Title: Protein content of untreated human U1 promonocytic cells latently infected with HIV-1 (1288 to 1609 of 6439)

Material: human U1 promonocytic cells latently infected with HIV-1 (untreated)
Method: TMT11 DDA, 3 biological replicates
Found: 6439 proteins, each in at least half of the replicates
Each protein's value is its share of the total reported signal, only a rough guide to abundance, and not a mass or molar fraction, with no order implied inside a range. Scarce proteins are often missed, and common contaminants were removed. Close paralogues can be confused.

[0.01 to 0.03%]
Palmitoyl-protein thioesterase ABHD10, mitochondrial (ABHD10)
Putative protein-lysine deacylase ABHD14B (ABHD14B)
Adenosine deaminase (ADA)
Acireductone dioxygenase (ADI1)
AH receptor-interacting protein (AIP)
GTP:AMP phosphotransferase AK3, mitochondrial (AK3)
AMP deaminase 2 (AMPD2)
Anaphase-promoting complex subunit 7 (ANAPC7)
Apolipoprotein B receptor (APOBR)
Rho guanine nucleotide exchange factor 6 (ARHGEF6)
AT-rich interactive domain-containing protein 1A (ARID1A)
PRA1 family protein 3 (ARL6IP5)
Endoplasmic reticulum transmembrane helix translocase (ATP13A1)
ATP synthase peripheral stalk subunit F6, mitochondrial (ATP5PF)
V-type proton ATPase subunit E 1 (ATP6V1E1)
V-type proton ATPase subunit H (ATP6V1H)
Beta-2-microglobulin (B2M)
Barrier-to-autointegration factor (BANF1)
Pre-mRNA-splicing factor SPF27 (BCAS2)
Biorientation of chromosomes in cell division protein 1-like 1 (BOD1L1)
Bromodomain-containing protein 4 (BRD4)
Ribosome biogenesis protein BRX1 homolog (BRIX1)
Bystin (BYSL)
Complement component 1 Q subcomponent-binding protein, mitochondrial (C1QBP)
Calpain-2 catalytic subunit (CAPN2)
Core-binding factor subunit beta (CBFB)
E3 ubiquitin-protein ligase CBL (CBL)
Coiled-coil domain-containing protein 25 (CCDC25)
Coiled-coil domain-containing protein 6 (CCDC6)
Girdin (CCDC88A)
Leukocyte surface antigen CD47 (CD47)
Parafibromin (CDC73)
Centrosomal protein of 170 kDa (CEP170)
Chromosome alignment-maintaining phosphoprotein 1 (CHAMP1)
Coiled-coil-helix-coiled-coil-helix domain-containing protein 2 (CHCHD2)
Chromodomain-helicase-DNA-binding protein 1-like (CHD1L)
CLIP-associating protein 1 (CLASP1)
UMP-CMP kinase (CMPK1)
Cap-specific mRNA (nucleoside-2'-O-)-methyltransferase 1 (CMTR1)
Protein canopy homolog 2 (CNPY2)
Coatomer subunit gamma-2 (COPG2)
COP9 signalosome complex subunit 6 (COPS6)
Copine-1 (CPNE1)
Cleavage and polyadenylation specificity factor subunit 2 (CPSF2)
Carnitine O-palmitoyltransferase 1, liver isoform (CPT1A)
Crk-like protein (CRKL)
Crooked neck-like protein 1 (CRNKL1)
Casein kinase II subunit alpha' (CSNK2A2)
Cleavage stimulation factor subunit 3 (CSTF3)
RNA polymerase-associated protein CTR9 homolog (CTR9)
Cathepsin B (CTSB)
Spliceosome-associated protein CWC15 homolog (CWC15)
Pre-mRNA-splicing factor CWC22 homolog (CWC22)
Cytochrome c1, heme protein, mitochondrial (CYC1)
Lanosterol 14-alpha demethylase (CYP51A1)
Deoxycytidine kinase (DCK)
Probable ATP-dependent RNA helicase DDX20 (DDX20)
ATP-dependent RNA helicase DDX24 (DDX24)
Probable ATP-dependent RNA helicase DDX56 (DDX56)
Deoxyribose-phosphate aldolase (DERA)
DNA fragmentation factor subunit alpha (DFFA)
Delta(24)-sterol reductase (DHCR24)
Dynein axonemal assembly factor 5 (DNAAF5)
DnaJ homolog subfamily C member 2 (DNAJC2)
Dedicator of cytokinesis protein 11 (DOCK11)
Enoyl-CoA delta isomerase 2 (ECI2)
Elongation factor-like GTPase 1 (EFL1)
EH domain-containing protein 4 (EHD4)
Translation initiation factor eIF2B subunit gamma (EIF2B3)
Zinc phosphodiesterase ELAC protein 2 (ELAC2)
Alpha-endosulfine (ENSA)
General transcription and DNA repair factor IIH helicase subunit XPD (ERCC2)
Ena/VASP-like protein (EVL)
Exosome complex component 10 (EXOSC10)
FAS-associated factor 1 (FAF1)
Constitutive coactivator of PPAR-gamma-like protein 1 (FAM120A)
Protein FAM136A (FAM136A)
Protein FAM50A (FAM50A)
Phenylalanine--tRNA ligase alpha subunit (FARSA)
Squalene synthase (FDFT1)
FH1/FH2 domain-containing protein 1 (FHOD1)
RNA-binding protein FXR1 (FXR1)
UDP-glucose 4-epimerase (GALE)
GTPase-activating protein and VPS9 domain-containing protein 1 (GAPVD1)
Transcriptional repressor p66-alpha (GATAD2A)
Glutaryl-CoA dehydrogenase, mitochondrial (GCDH)
GDP-mannose 4,6 dehydratase (GMDS)
Golgin subfamily B member 1 (GOLGB1)
Golgi reassembly-stacking protein 2 (GORASP2)
GPALPP motifs-containing protein 1 (GPALPP1)
Phospholipid hydroperoxide glutathione peroxidase GPX4 (GPX4)
GRIP1-associated protein 1 (GRIPAP1)
Glutamate-rich WD repeat-containing protein 1 (GRWD1)
Glutathione S-transferase kappa 1 (GSTK1)
General transcription factor IIF subunit 1 (GTF2F1)
Histone H1.0 (H1-0)
Histone H1.3 (H1-3)
Histone H2AX (H2AX)
Histone H2B type 3-B (H2BC26)
Beta-hexosaminidase subunit alpha (HEXA)
Adenosine 5'-monophosphoramidase HINT1 (HINT1)
Huntingtin-interacting protein 1 (HIP1)
Signal peptide peptidase (HM13)
Hydroxymethylglutaryl-CoA synthase, cytoplasmic (HMGCS1)
Heme oxygenase 2 (HMOX2)
Heat shock 70 kDa protein 14 (HSPA14)
Heat shock 70 kDa protein 4L (HSPA4L)
Hsp70-binding protein 1 (HSPBP1)
Protein HTATIP2 (HTATIP2)
Inositol monophosphatase 1 (IMPA1)
Inosine-5'-monophosphate dehydrogenase 1 (IMPDH1)
Integrator complex subunit 13 (INTS13)
Integrin alpha-L (ITGAL)
Jupiter microtubule associated homolog 2 (JPT2)
Kelch repeat and BTB domain-containing protein 11 (KBTBD11)
Kinesin-like protein KIFC1 (KIFC1)
Kinesin light chain 1 (KLC1)
Importin subunit alpha-5 (KPNA1)
Glutathione S-transferase LANCL1 (LANCL1)
DNA ligase 3 (LIG3)
LIM and senescent cell antigen-like-containing domain protein 1 (LIMS1)
Vesicular integral-membrane protein VIP36 (LMAN2)
Lysophosphatidylcholine acyltransferase 2 (LPCAT2)
Leucine-rich repeat-containing protein 40 (LRRC40)
U6 snRNA-associated Sm-like protein LSm2 (LSM2)
U6 snRNA-associated Sm-like protein LSm7 (LSM7)
Lymphocyte-specific protein 1 (LSP1)
Tyrosine-protein kinase Lyn (LYN)
Acyl-protein thioesterase 1 (LYPLA1)
Microtubule-associated protein 1S (MAP1S)
Myristoylated alanine-rich C-kinase substrate (MARCKS)
Methylcrotonoyl-CoA carboxylase beta chain, mitochondrial (MCCC2)
Mediator of DNA damage checkpoint protein 1 (MDC1)
Glutathione S-transferase 3, mitochondrial (MGST3)
Protein MIX23 (MIX23)
Mannosyl-oligosaccharide glucosidase (MOGS)
C-type mannose receptor 2 (MRC2)
Methylthioribose-1-phosphate isomerase (MRI1)
Large ribosomal subunit protein uL1m (MRPL1)
Large ribosomal subunit protein mL39 (MRPL39)
Small ribosomal subunit protein mS27 (MRPS27)
c-Myc-binding protein (MYCBP)
Unconventional myosin-IXb (MYO9B)
N-alpha-acetyltransferase 50 (NAA50)
Gamma-soluble NSF attachment protein (NAPG)
Nicotinate phosphoribosyltransferase (NAPRT)
Neurobeachin-like protein 2 (NBEAL2)
Nck-associated protein 1-like (NCKAP1L)
Nuclear receptor coactivator 5 (NCOA5)
Kinetochore protein NDC80 homolog (NDC80)
Cytochrome c oxidase subunit NDUFA4 (NDUFA4)
NADH dehydrogenase [ubiquinone] 1 alpha subcomplex assembly factor 2 (NDUFAF2)
NADH dehydrogenase [ubiquinone] iron-sulfur protein 2, mitochondrial (NDUFS2)
NADH dehydrogenase [ubiquinone] iron-sulfur protein 3, mitochondrial (NDUFS3)
NADH dehydrogenase [ubiquinone] iron-sulfur protein 7, mitochondrial (NDUFS7)
Ubiquitin-like protein NEDD8 (NEDD8)
Serine/threonine-protein kinase Nek9 (NEK9)
Negative elongation factor B (NELFB)
Protein Niban 1 (NIBAN1)
Nipped-B-like protein (NIPBL)
NF-kappa-B-repressing factor (NKRF)
Glycylpeptide N-tetradecanoyltransferase 1 (NMT1)
Nucleolar complex protein 3 homolog (NOC3L)
Nucleolar protein 16 (NOP16)
Nitric oxide synthase-interacting protein (NOSIP)
NAD(P)H dehydrogenase [quinone] 1 (NQO1)
Cytosolic purine 5'-nucleotidase (NT5C2)
5'-nucleotidase domain-containing protein 1 (NT5DC1)
Nuclear ubiquitous casein and cyclin-dependent kinase substrate 1 (NUCKS1)
Nuclear pore complex protein Nup153 (NUP153)
Nuclear pore complex protein Nup88 (NUP88)
Nuclear RNA export factor 1 (NXF1)
Protein O-GlcNAcase (OGA)
Ubiquitin thioesterase OTUB1 (OTUB1)
Succinyl-CoA:3-ketoacid coenzyme A transferase 1, mitochondrial (OXCT1)
Serine/threonine-protein kinase OSR1 (OXSR1)
Programmed cell death protein 10 (PDCD10)
Phosducin-like protein 3 (PDCL3)
Pyruvate dehydrogenase protein X component, mitochondrial (PDHX)
Phosphatidylinositol 3-kinase catalytic subunit type 3 (PIK3C3)
Serine/threonine-protein kinase PLK1 (PLK1)
Pyridoxal phosphate homeostasis protein (PLPBP)
Protein PML (PML)
Phosphomannomutase 2 (PMM2)
Phosphomevalonate kinase (PMVK)
DNA polymerase delta subunit 3 (POLD3)
DNA-directed RNA polymerases I, II, and III subunit RPABC1 (POLR2E)
Ribonucleases P/MRP protein subunit POP1 (POP1)
Inositol hexakisphosphate and diphosphoinositol-pentakisphosphate kinase 2 (PPIP5K2)
Serine/threonine-protein phosphatase PP1-alpha catalytic subunit (PPP1CA)
Protein phosphatase 3 catalytic subunit alpha (PPP3CA)
Peptidylprolyl isomerase domain and WD repeat-containing protein 1 (PPWD1)
Polyglutamine-binding protein 1 (PQBP1)
Peroxiredoxin-5, mitochondrial (PRDX5)
DNA primase small subunit (PRIM1)
DNA primase large subunit (PRIM2)
U4/U6 small nuclear ribonucleoprotein Prp3 (PRPF3)
Pre-mRNA-splicing factor 38B (PRPF38B)
Ribose-phosphate pyrophosphokinase 1 (PRPS1)
Protein PRRC2A (PRRC2A)
Proteasome subunit beta type-3 (PSMB3)
Proteasome subunit beta type-4 (PSMB4)
Proteasome subunit beta type-5 (PSMB5)
26S proteasome non-ATPase regulatory subunit 9 (PSMD9)
PSME3-interacting protein (PSME3IP1)
Proteasome assembly chaperone 2 (PSMG2)
Pseudouridylate synthase 7 homolog (PUS7)
Periodic tryptophan protein 2 homolog (PWP2)
Apoptosis-associated speck-like protein containing a CARD (PYCARD)
Ras-related protein Rab-18 (RAB18)
Rab GTPase-binding effector protein 1 (RABEP1)
Ras-related C3 botulinum toxin substrate 2 (RAC2)
Ras-related protein Ral-A (RALA)
Rap1 GTPase-GDP dissociation stimulator 1 (RAP1GDS1)
Ribonucleoprotein PTB-binding 1 (RAVER1)
RNA-binding protein 3 (RBM3)
CapZ-interacting protein (RCSD1)
Retinol dehydrogenase 11 (RDH11)
Radixin (RDX)
Replication factor C subunit 2 (RFC2)
Replication factor C subunit 5 (RFC5)
GTP-binding protein Rheb (RHEB)
Ribonuclease H2 subunit A (RNASEH2A)
Ribonuclease T2 (RNASET2)
E3 ubiquitin-protein ligase BRE1A (RNF20)
mRNA cap guanine-N(7) methyltransferase (RNMT)
Protein XRP2 (RP2)
Large ribosomal subunit protein eL18 (RPL18)
Large ribosomal subunit protein eL36 (RPL36)
U3 small nucleolar RNA-interacting protein 2 (RRP9)
Ras suppressor protein 1 (RSU1)
Reticulon-4 (RTN4)
RUS family member 1 (RUSF1)
Protein S100-A10 (S100A10)
Vesicle-trafficking protein SEC22b (SEC22B)
SEC23-interacting protein (SEC23IP)
Protein transport protein Sec24D (SEC24D)
Protein transport protein Sec61 subunit alpha isoform 1 (SEC61A1)
Translocation protein SEC63 homolog (SEC63)
Splicing factor 3B subunit 6 (SF3B6)
Sideroflexin-1 (SFXN1)
Serine hydroxymethyltransferase, cytosolic (SHMT1)
Paired amphipathic helix protein Sin3a (SIN3A)
Superkiller complex protein 8 (SKIC8)
Tricarboxylate transport protein, mitochondrial (SLC25A1)
Mitochondrial 2-oxoglutarate/malate carrier protein (SLC25A11)
Electrogenic aspartate/glutamate antiporter SLC25A12, mitochondrial (SLC25A12)
Electrogenic aspartate/glutamate antiporter SLC25A13, mitochondrial (SLC25A13)
Schlafen family member 11 (SLFN11)
Small acidic protein (SMAP)
SWI/SNF-related matrix-associated actin-dependent regulator of chromatin subfamily B member 1 (SMARCB1)
SWI/SNF-related matrix-associated actin-dependent regulator of chromatin subfamily D member 2 (SMARCD2)
SWI/SNF-related matrix-associated actin-dependent regulator of chromatin subfamily E member 1 (SMARCE1)
U5 small nuclear ribonucleoprotein 40 kDa protein (SNRNP40)
Small nuclear ribonucleoprotein-associated proteins B and B' (SNRPB)
U1 small nuclear ribonucleoprotein C (SNRPC)
Beta-1-syntrophin (SNTB1)
Sorting nexin-1 (SNX1)
Sorting nexin-27 (SNX27)
C-Jun-amino-terminal kinase-interacting protein 4 (SPAG9)
SRSF protein kinase 1 (SRPK1)
Serine/arginine repetitive matrix protein 1 (SRRM1)
Serine/arginine-rich splicing factor 9 (SRSF9)
Cohesin subunit SA-2 (STAG2)
Signal transducer and activator of transcription 3 (STAT3)
Serine/threonine-protein kinase 4 (STK4)
Stomatin (STOM)
Dolichyl-diphosphooligosaccharide--protein glycosyltransferase subunit STT3B (STT3B)
Syntaxin-binding protein 3 (STXBP3)
SURP and G-patch domain-containing protein 2 (SUGP2)
Small ubiquitin-related modifier 2 (SUMO2)
Synapse-associated protein 1 (SYAP1)
Transforming acidic coiled-coil-containing protein 1 (TACC1)
Tax1-binding protein 1 (TAX1BP1)
F-box-like/WD repeat-containing protein TBL1XR1 (TBL1XR1)
Transducin beta-like protein 2 (TBL2)
Transducin beta-like protein 3 (TBL3)
Very-long-chain enoyl-CoA reductase (TECR)
Telomere length regulation protein TEL2 homolog (TELO2)
Nucleolysin TIAR (TIAL1)
Mitochondrial import inner membrane translocase subunit Tim8 B (TIMM8B)
Mitochondrial import inner membrane translocase subunit Tim9 (TIMM9)
Calcium load-activated calcium channel (TMCO1)
Transmembrane protein 33 (TMEM33)
Thioredoxin-related transmembrane protein 1 (TMX1)
Tensin-3 (TNS3)
Mitochondrial import receptor subunit TOM34 (TOMM34)
Mitochondrial import receptor subunit TOM5 homolog (TOMM5)
Torsin-1A-interacting protein 1 (TOR1AIP1)
Transformer-2 protein homolog alpha (TRA2A)
CCA tRNA nucleotidyltransferase 1, mitochondrial (TRNT1)
Translin-associated protein X (TSNAX)
Gamma-tubulin complex component 2 (TUBGCP2)
Gamma-tubulin complex component 3 (TUBGCP3)
Thioredoxin-like protein 1 (TXNL1)
Thioredoxin-like protein 4A (TXNL4A)
Splicing factor U2AF 35 kDa subunit (U2AF1)
UBX domain-containing protein 1 (UBXN1)
UBX domain-containing protein 4 (UBXN4)
Ubiquitin recognition factor in ER-associated degradation protein 1 (UFD1)
E3 UFM1-protein ligase 1 (UFL1)
UDP-glucose 6-dehydrogenase (UGDH)
Ubiquitin carboxyl-terminal hydrolase 39 (USP39)
U3 small nucleolar RNA-associated protein 15 homolog (UTP15)
U3 small nucleolar RNA-associated protein 4 homolog (UTP4)
Vesicle-associated membrane protein 8 (VAMP8)
Intermembrane lipid transfer protein VPS13C (VPS13C)
Vacuolar protein sorting-associated protein 18 homolog (VPS18)
Vacuolar protein sorting-associated protein 4B (VPS4B)
Vacuolar protein sorting-associated protein VTA1 homolog (VTA1)
Wings apart-like protein homolog (WAPL)
WW domain-binding protein 11 (WBP11)
pre-mRNA 3' end processing protein WDR33 (WDR33)
WD repeat-containing protein 36 (WDR36)
WD repeat-containing protein 5 (WDR5)
YLP motif-containing protein 1 (YLPM1)
ATP-dependent zinc metalloprotease YME1L1 (YME1L1)
YTH domain-containing family protein 2 (YTHDF2)
Zinc finger CCCH domain-containing protein 4 (ZC3H4)
Zinc finger RNA-binding protein (ZFR)
CAAX prenyl protease 1 homolog (ZMPSTE24)
BUB3-interacting and GLEBS motif-containing protein ZNF207 (ZNF207)